Melk non-specific serine/threonine protein kinase in Rattus norvegicus

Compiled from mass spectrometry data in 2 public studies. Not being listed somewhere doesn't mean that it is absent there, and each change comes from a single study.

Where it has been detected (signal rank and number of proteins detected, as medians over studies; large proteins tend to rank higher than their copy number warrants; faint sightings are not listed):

  INS-1E cells — rank 2500 of 10000 (1 study)
  heart primordium — rank 3300 of 7200 (1 study)
  primitive heart tube — rank 4200 of 7100 (1 study)

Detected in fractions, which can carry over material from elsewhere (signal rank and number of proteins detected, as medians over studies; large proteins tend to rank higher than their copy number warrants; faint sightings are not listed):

  INS-1E cells, cytoplasm — rank 1800 of 6800 (1 study)

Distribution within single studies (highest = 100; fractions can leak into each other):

  fractions of INS-1E cells: cytoplasm 100, whole 61, membranes 27, nucleus 21

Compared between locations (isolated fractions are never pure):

  membrane fraction vs total lysate [Rattus norvegicus INS-1E cells]: 2.7× lower (n=3)
  nucleus vs total lysate [Rattus norvegicus INS-1E cells]: 3× lower (n=3)